3-(3-Hydroxyphenyl)-3-hydroxypropionic acid

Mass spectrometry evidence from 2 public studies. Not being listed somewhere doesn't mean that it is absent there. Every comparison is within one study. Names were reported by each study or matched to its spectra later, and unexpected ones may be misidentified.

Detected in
urine (Homo sapiens)  1 study
blood serum (Homo sapiens)  1 study
feces (Homo sapiens)  1 study